# Headspace volatiles of Zingiber zerumbet (shampoo ginger) rhizome from Indonesia

Zingiber zerumbet, known as shampoo or bitter ginger, is a widespread ginger-family plant whose rhizome is used as a spice and medicine. Sliced Indonesian rhizomes were heated in sealed vials, and the released volatiles were sampled with a solid-phase microextraction fibre and identified by gas chromatography–mass spectrometry.

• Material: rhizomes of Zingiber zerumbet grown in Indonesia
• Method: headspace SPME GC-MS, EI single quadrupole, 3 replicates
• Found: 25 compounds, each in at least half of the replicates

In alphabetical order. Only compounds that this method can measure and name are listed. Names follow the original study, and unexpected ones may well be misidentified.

| molecule | found in |
| --- | --- |
| 3-Carene | 3/3 |
| 4-Carene | 3/3 |
| 4-Isopropyl-1-methylcyclohex-2-enol | 2/3 |
| alpha-Phellandrene | 3/3 |
| alpha-Pinene | 3/3 |
| alpha-Terpineol | 3/3 |
| beta-Myrcene | 3/3 |
| Borneol | 3/3 |
| Bornyl acetate | 3/3 |
| Camphene | 3/3 |
| Camphor | 3/3 |
| Caryophyllene | 3/3 |
| Copaene | 3/3 |
| Cyclohexane, 1-ethenyl-1-methyl-2,4-bis(1-methylethenyl)- | 3/3 |
| Eucalyptol | 3/3 |
| gamma-Terpinene | 3/3 |
| Humulene | 3/3 |
| Limonene | 3/3 |
| Linalool | 3/3 |
| Naphthalene, 2,3,4,4a,5,6-hexahydro-1,4a-dimethyl-7-(1-methylethyl)- | 3/3 |
| o-Cymene | 3/3 |
| Sabinene hydrate | 3/3 |
| Terpinen-4-ol | 3/3 |
| trans-alpha-Bergamotene | 3/3 |
| Tricyclene | 3/3 |

Humulene, the biosynthetic precursor of the sesquiterpene ketone zerumbone that characterises this species, was detected. The list also includes an elemene-type and a eudesmane (selinane)-type sesquiterpene, given under systematic names, together with many common monoterpenes.